## ZMO0797 (Short-chain dehydrogenase/reductase SDR) in Zymomonas mobilis

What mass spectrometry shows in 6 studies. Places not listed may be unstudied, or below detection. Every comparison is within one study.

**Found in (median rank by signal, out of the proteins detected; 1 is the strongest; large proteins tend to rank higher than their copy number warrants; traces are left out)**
- cultured cells: no. 440 of 1500 (6 studies, 340 to 740)

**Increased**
- cell pellets of Zymomonas mobilis ZM4 expressing Caulobacter crescentus glycosyl hydrolase GH3 | cellobiose-adapted growth vs glucose growth | 2.5x (n=3)
- cell pellets of Zymomonas mobilis ZM4 expressing Caulobacter crescentus glycosyl hydrolase GH3 | sucrose-adapted growth vs glucose growth | 1.6x (n=3)
- extracellular fraction (culture supernatant) of Zymomonas mobilis ZM4 expressing Caulobacter crescentus glycosyl hydrolase GH3 | cellobiose-adapted growth vs glucose growth | 1.9x (n=3)
- extracellular fraction (culture supernatant) of Zymomonas mobilis ZM4 expressing Caulobacter crescentus glycosyl hydrolase GH3 | sucrose-adapted growth vs glucose growth | 2.3x (n=3)
- Zymomonas mobilis ZM4 cultures grown anaerobically | 0.1 M isobutanol vs untreated minimal medium | 1.8x (n=4)
- Zymomonas mobilis ZM4 cultures grown anaerobically | 0.15 M isobutanol vs untreated minimal medium | 1.7x (n=4)

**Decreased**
- Zymomonas mobilis ZM4 cells grown in rich medium with glucose | aerobic vs anaerobic growth, rich medium, growth phase | 2.2x (n=3)
- Zymomonas mobilis ZM4 cells grown in rich medium with glucose | aerobic vs anaerobic growth, rich medium, stationary phase | 2x (n=3)